NOC4L Nucleolar complex protein 4 homolog, Homo sapiens (entries 1 to 224 of 672)

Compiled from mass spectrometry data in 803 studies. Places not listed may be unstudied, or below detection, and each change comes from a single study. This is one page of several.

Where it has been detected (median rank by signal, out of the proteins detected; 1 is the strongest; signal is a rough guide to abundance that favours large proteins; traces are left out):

  OV231 cells — no. 460 of 7200 (1 study)
  MEL202 R625G-DEG cells — no. 670 of 7900 (1 study)
  KYSE-270 cells — no. 780 of 8300 (1 study)
  KCNR cells — no. 970 of 8700 (1 study)
  Mast97 cells — no. 1000 of 8700 (1 study)
  PEO1 cells — no. 850 of 6300 (1 study)
  SU.86.86 cells — no. 970 of 7900 (1 study)
  MAST109 cells — no. 1100 of 8700 (1 study)
  OV81.2 cells — no. 1000 of 7200 (1 study)
  VM-Cub-1 cells — no. 590 of 2400 (1 study)
  SEM cells — no. 1100 of 8100 (1 study)
  Flp-In T-REx 293 cells — no. 1100 of 8300 (1 study)
  D283 Med cells — no. 1200 of 9600 (1 study)
  CD8+ CAR-T cells — no. 1000 of 6400 (1 study)
  cultured cancer cells — no. 1200 of 8300 (1 study)
  MDA-MB-231-LM2 cells — no. 980 of 5600 (1 study)
  JeKo-1 cells — no. 990 of 5500 (1 study)
  N/TERT-1 keratinocytes — no. 1100 of 6900 (1 study)
  A549 cells (Homo sapiens with Human adenovirus C serotype 5) — no. 1100 of 5600 (1 study)
  TIG-3 cells — no. 1200 of 6700 (1 study)
  TEX cells — no. 1300 of 6800 (1 study)
  low-grade serous ovarian cancer cells — no. 900 of 3400 (1 study)
  Kasumi-1 cells — no. 1100 of 4500 (2 studies, 730 to 1400)
  PSN1 cells — no. 1500 of 8900 (1 study)
  293T cells (Homo sapiens with Severe acute respiratory syndrome coronavirus 2) — no. 1400 of 7600 (1 study)
  HL-60 cells — no. 1200 of 5500 (4 studies, 1100 to 2400)
  T-REx-293 cells — no. 1400 of 7100 (2 studies, 1200 to 1600)
  trophectoderm-like cells — no. 1600 of 8600 (1 study)
  Huh7 cells (Homo sapiens with MERS coronavirus) — no. 1400 of 6900 (1 study)
  SCaBER cells — no. 1300 of 5400 (1 study)
  BLM cells — no. 1500 of 7700 (1 study)
  QBI-293 cells — no. 1400 of 7000 (1 study)
  PLB-985 cells — no. 1300 of 5900 (1 study)
  embryoid bodies — no. 1700 of 9500 (1 study)
  NLF cells — no. 1100 of 3600 (1 study)
  Flp-In 293 cells — no. 1600 of 7700 (1 study)
  ML-2 cells — no. 1400 of 5800 (1 study)
  MelJuSo cells — no. 1300 of 5000 (2 studies, 1200 to 1300)
  SF188 cells — no. 940 of 2800 (1 study)
  293T cells — no. 1300 of 5400 (2 studies, 1300 to 1400)
  SIG-M5 cells — no. 1400 of 5800 (1 study)
  LS180 cells — no. 1900 of 11000 (1 study)
  iPSC-derived cardiac cells — no. 1600 of 6800 (1 study)
  LS1034 cells — no. 1700 of 7900 (1 study)
  Huh7 cells (Homo sapiens with SARS coronavirus) — no. 1600 of 6500 (1 study)
  SD-1 cells — no. 1500 of 5700 (1 study)
  A431 cells — no. 1700 of 7900 (3 studies, 1400 to 2800)
  LUHMES cells — no. 1300 of 4700 (2 studies, 1300 to 1400)
  Huh7 cells (Homo sapiens with Severe acute respiratory syndrome coronavirus 2) — no. 1700 of 7600 (1 study)
  SK-MEL-147 cells — no. 1800 of 8000 (1 study)
  lymphoma cell lines — no. 1900 of 9100 (1 study)
  HEK293 cells — no. 1600 of 6500 (40 studies, middle half 1300 to 2100)
  pancreatic cancer cells — no. 1600 of 6300 (3 studies, 1500 to 2100)
  enteroids — no. 1600 of 6300 (1 study)
  RT-112 cells — no. 1000 of 2600 (1 study)
  A549-ACE2 cells (Homo sapiens with Severe acute respiratory syndrome coronavirus 2) — no. 1500 of 5700 (3 studies, 1400 to 2900)
  HMy2.C1R cells — no. 1800 of 7700 (1 study)
  H460 cells — no. 1400 of 4800 (2 studies, 1200 to 1600)
  OCI-AML5 cells — no. 1600 of 5900 (1 study)
  induced pluripotent stem cells — no. 1800 of 7700 (15 studies, middle half 1300 to 2200)
  ME-1 cells — no. 1600 of 5800 (1 study)
  A549-ACE2 cells (Homo sapiens with Severe acute respiratory syndrome-related coronavirus) — no. 1600 of 5700 (1 study)
  acute myeloid leukemia cells — no. 1400 of 4300 (1 study)
  MM6 cells — no. 1600 of 5900 (1 study)
  Jurkat cells — no. 1700 of 6500 (15 studies, middle half 1400 to 2100)
  EOL-1 cells — no. 1600 of 5900 (1 study)
  NCI-H1975 cells — no. 1900 of 7900 (1 study)
  A549-ACE2 cells — no. 1600 of 5700 (3 studies, 1300 to 2800)
  HAP1 cells — no. 1800 of 7000 (12 studies, middle half 1400 to 2100)
  GAMG cells — no. 1800 of 7000 (2 studies, 1700 to 1900)
  OVCAR-3 cells — no. 2000 of 8700 (2 studies, 920 to 3100)
  HEL92.1.7 cells — no. 1600 of 5800 (1 study)
  U1 cells (Homo sapiens with Human immunodeficiency virus 1) — no. 1700 of 6400 (1 study)
  SNU-C5 cells (Homo sapiens with Escherichia coli) — no. 2100 of 9100 (1 study)
  HEK293T cells — no. 1600 of 5500 (39 studies, middle half 1400 to 2200)
  vertebra bone marrow — no. 1600 of 5400 (1 study)
  MCF10A cells — no. 1900 of 7200 (5 studies, 680 to 2600)
  MOLM-13 cells — no. 1500 of 4800 (4 studies, 1100 to 1900)
  HEK293 Flp-In cells — no. 2000 of 8400 (1 study)
  gastric cancer cell lines — no. 1900 of 7500 (1 study)
  NB4 cells — no. 1600 of 4900 (2 studies, 1500 to 1600)
  GP2d cells — no. 1700 of 6200 (1 study)
  liver sinusoidal endothelial cells — no. 1800 of 6800 (1 study)
  K562 cells — no. 1800 of 6200 (19 studies, middle half 1100 to 2400)
  PL-21 cells — no. 1700 of 5700 (1 study)
  HBEC3-KT cells — no. 1500 of 4600 (1 study)
  HepAD38 cells — no. 1500 of 4400 (1 study)
  HepG2 cells — no. 1800 of 6200 (19 studies, middle half 1600 to 2400)
  A375 cells — no. 1800 of 6000 (13 studies, middle half 1500 to 2100)
  prostate cancer cells — no. 2100 of 8400 (2 studies, 2000 to 2200)
  HFF-1 cells (Homo sapiens with Human betaherpesvirus 5) — no. 1600 of 5100 (1 study)
  SK-N-BE(2) cells (Homo sapiens with Human alphaherpesvirus 3) — no. 1700 of 5600 (1 study)
  HCT116 cells — no. 1700 of 5600 (30 studies, middle half 1300 to 2100)
  1321N1 cells — no. 2400 of 11000 (1 study)
  HPAC cells — no. 1800 of 6100 (1 study)
  SK-N-BE(2) cells — no. 1700 of 5600 (1 study)
  KM12 cells — no. 1700 of 5500 (2 studies, 1100 to 2400)
  CuFi-5 cells — no. 1400 of 3700 (1 study)
  MEG-01 cells — no. 2000 of 7300 (2 studies, 1400 to 2600)
  SNU-C5 cells — no. 2100 of 8000 (1 study)
  OECM-1 cells — no. 1900 of 6700 (1 study)
  RD cells — no. 2100 of 7700 (2 studies, 1800 to 2300)
  A549 cells (Homo sapiens with Influenza A virus) — no. 2000 of 7100 (4 studies, 1500 to 2800)
  SKM-1 cells — no. 1800 of 6000 (1 study)
  1BR3-hTERT cells — no. 2000 of 7400 (1 study)
  Mono-Mac-6 cells — no. 1800 of 6000 (1 study)
  pluripotent stem cells — no. 1800 of 5600 (1 study)
  KG-1 cells — no. 1800 of 6000 (1 study)
  SK-BR-3 cells — no. 1600 of 4400 (2 studies, 1000 to 2100)
  UT-7 cells — no. 1800 of 5900 (1 study)
  CD4+ T cells — no. 2100 of 7700 (2 studies, 1200 to 3000)
  HT-29 cells — no. 2000 of 7100 (6 studies, 1700 to 3900)
  iPS cells — no. 1500 of 3800 (4 studies, 1300 to 2500)
  bladder cancer cell lines — no. 1700 of 4900 (1 study)
  intestinal epithelial cell monolayers — no. 1800 of 5500 (1 study)
  Ramos cells — no. 1600 of 4500 (5 studies, 1300 to 2800)
  CD8+ T cells — no. 1300 of 2900 (1 study)
  MV4-11 cells — no. 1900 of 6300 (6 studies, 1400 to 3600)
  skin fibroblasts — no. 2100 of 7300 (2 studies, 1200 to 2900)
  RKO cells — no. 1800 of 5200 (9 studies, middle half 1400 to 2600)
  prostate tumor orthograft (Homo sapiens with Mus musculus) — no. 1300 of 3000 (1 study)
  HPAF-II cells — no. 1700 of 4900 (1 study)
  SK-MEL-28 cells — no. 2100 of 7000 (2 studies, 1700 to 2400)
  LP-1 cells — no. 2200 of 8100 (1 study)
  OCI-AML2 cells — no. 1800 of 5200 (2 studies)
  KM12C cells — no. 2000 of 6800 (1 study)
  NBL-S cells — no. 1500 of 3900 (1 study)
  KG-1a cells — no. 1900 of 6000 (1 study)
  SW620 cells — no. 2000 of 6500 (5 studies, 1300 to 3000)
  Huh7 xenograft tumor (Homo sapiens with Mus musculus) — no. 1700 of 4400 (1 study)
  HUVEC-CS cells — no. 1900 of 5900 (1 study)
  NCI-H1568 cells — no. 2100 of 7200 (1 study)
  tumor pericytes — no. 1900 of 5600 (1 study)
  colon cancer cells — no. 2000 of 6100 (1 study)
  ChiPS4 cells — no. 1600 of 3900 (1 study)
  A673 cells — no. 2000 of 5900 (2 studies, 1300 to 2600)
  Caco-2 cells — no. 2100 of 6800 (3 studies, 1900 to 4200)
  T24 cells — no. 1900 of 5700 (3 studies, 1800 to 3000)
  HPNE cells — no. 1800 of 4900 (1 study)
  cultured breast cell line — no. 2100 of 6900 (1 study)
  Hep3B2.1-7 cells — no. 2100 of 6600 (1 study)
  H441 cells — no. 2300 of 7700 (2 studies, 2200 to 2300)
  hESC-derived organoids — no. 2200 of 7200 (1 study)
  iPSC-derived cardiomyocytes — no. 2100 of 6500 (3 studies, 2000 to 3200)
  KM12SM cells — no. 2100 of 6700 (1 study)
  U2OS cells — no. 1800 of 4700 (18 studies, middle half 1500 to 2300)
  giant cell tumor of bone cells — no. 2200 of 7000 (1 study)
  myoblasts — no. 1500 of 3400 (1 study)
  H1299 cells — no. 2000 of 5900 (2 studies, 1400 to 2600)
  myoblasts (Homo sapiens with Zika virus) — no. 1500 of 3300 (1 study)
  THP-1 cells (Homo sapiens with Semliki Forest virus) — no. 1800 of 4900 (1 study)
  92-1 cells — no. 1400 of 2900 (1 study)
  jejunal enteroids — no. 2100 of 6700 (1 study)
  SUM159PT cells — no. 2000 of 5600 (5 studies, 1100 to 2600)
  Huh1 cells — no. 2000 of 5900 (2 studies, 1600 to 2500)
  SH-SY5Y cells — no. 2300 of 7500 (13 studies, middle half 1800 to 2800)
  Huh7 cells — no. 2300 of 7400 (9 studies, middle half 1800 to 2700)
  MIA PaCa-2 cells — no. 2100 of 6100 (9 studies, middle half 1800 to 2400)
  OPM-2 cells — no. 2400 of 8100 (1 study)
  OCI-AML3 cells — no. 1800 of 4300 (3 studies, 1600 to 1900)
  SW480 cells — no. 2200 of 6700 (8 studies, middle half 1800 to 2800)
  iPSC-derived cardiomyocyte differentiation culture — no. 1800 of 4400 (1 study)
  LS174T cells — no. 1900 of 4700 (2 studies, 1800 to 1900)
  U-87 MG cells — no. 1900 of 5200 (4 studies, 1600 to 2100)
  TT cells — no. 2400 of 8100 (1 study)
  HEK293T cells (Homo sapiens with Severe acute respiratory syndrome coronavirus 2) — no. 2000 of 5200 (1 study)
  A549 cells — no. 2200 of 6500 (22 studies, middle half 1600 to 2700)
  HMC3 cells — no. 2400 of 8100 (2 studies, 1800 to 3100)
  peripheral blood AML blasts — no. 2000 of 5500 (1 study)
  CD34+ bone marrow cells — no. 1700 of 4100 (1 study)
  NT2-D1 cells — no. 1900 of 4800 (1 study)
  SNU-423 cells — no. 2200 of 6600 (1 study)
  HSC-6 cells — no. 1600 of 3200 (1 study)
  cervical squamous cell carcinoma cells — no. 2200 of 6300 (1 study)
  fibroblasts (Homo sapiens with Human betaherpesvirus 5) — no. 2300 of 6900 (1 study)
  glioblastoma cells — no. 2300 of 7200 (3 studies, 1700 to 5700)
  PC-3 cells — no. 2100 of 5800 (10 studies, middle half 2000 to 2700)
  A549 cells (Homo sapiens with Influenza B virus) — no. 2000 of 5300 (1 study)
  DU145 cells — no. 2200 of 6200 (2 studies, 1900 to 2500)
  HaCaT cells — no. 2300 of 7100 (4 studies, 860 to 3400)
  ACH-3P cells — no. 1400 of 2600 (1 study)
  22Rv1 cells — no. 2100 of 5600 (6 studies, 790 to 3400)
  BE(2)-C cells — no. 2100 of 5400 (2 studies, 1800 to 2300)
  UM-UC-3 cells — no. 1800 of 4100 (2 studies, 1500 to 2000)
  MKL-1 cells (Homo sapiens with Merkel cell polyomavirus) — no. 1700 of 3900 (1 study)
  osteosarcoma cells — no. 2300 of 7100 (1 study)
  naive T cells — no. 2100 of 5400 (1 study)
  SeAx cells — no. 1700 of 3500 (1 study)
  Panc 10.05 cells — no. 2100 of 5500 (1 study)
  A375R cells — no. 2100 of 5600 (1 study)
  LM2 cells — no. 2400 of 7400 (1 study)
  AsPC-1 cells — no. 2100 of 5300 (2 studies, 1800 to 2300)
  SK-MEL-2 cells — no. 2300 of 6600 (1 study)
  naive pluripotent stem cells — no. 1800 of 4300 (1 study)
  K029A cells — no. 2300 of 6600 (1 study)
  stem cell-derived cerebral organoids — no. 2100 of 5600 (1 study)
  MRC-5 cells — no. 1700 of 3500 (1 study)
  peripheral blood leukemia cells — no. 2100 of 5600 (3 studies, 2000 to 2300)
  Caco-2 cells (Homo sapiens with Severe acute respiratory syndrome coronavirus 2) — no. 2100 of 5200 (3 studies, 1800 to 2800)
  subcutaneous adipose tissue — no. 1300 of 2200 (1 study)
  HT-1080 cells — no. 2000 of 5000 (5 studies, 1700 to 2500)
  urothelial tumoroids — no. 1800 of 3800 (1 study)
  A431/CCKBR cells — no. 1700 of 3500 (1 study)
  SW1463 cells — no. 2700 of 8600 (1 study)
  RS4;11 cells — no. 2200 of 5800 (1 study)
  N/TERT keratinocytes — no. 2000 of 4700 (1 study)
  patient-derived tumoroids — no. 2400 of 6600 (1 study)
  embryonic stem cells — no. 2500 of 7200 (5 studies, 670 to 3700)
  SET-2 cells — no. 2200 of 5900 (1 study)
  SK-N-BE(2)-C cells — no. 2000 of 4700 (1 study)
  HD-MB03 cells — no. 1900 of 4300 (2 studies, 1600 to 2200)
  VL-17A cells — no. 2300 of 6100 (1 study)
  MDA-MB-231 cells — no. 2200 of 5700 (17 studies, middle half 1700 to 2900)
  NALM-6 cells — no. 2600 of 8100 (1 study)
  kidney tubular epithelial cells — no. 2800 of 9200 (1 study)
  OE33 cells — no. 2000 of 4600 (2 studies, 1500 to 2400)
  MCF7 cells — no. 2400 of 6400 (17 studies, middle half 2000 to 2900)
  Calu-3 cells (Homo sapiens with Severe acute respiratory syndrome coronavirus 2) — no. 2500 of 7400 (3 studies, 2000 to 3400)
  CHLA-266 cells — no. 1500 of 2700 (1 study)
  AML blasts — no. 2300 of 5800 (2 studies, 2200 to 2300)
  RH36 cells — no. 1900 of 4300 (1 study)
  hTERT RPE-1 cells — no. 2600 of 7800 (2 studies, 2300 to 3000)
  HCT-15 cells — no. 2200 of 5400 (1 study)
  U937 cells — no. 2300 of 5800 (5 studies, 1700 to 2500)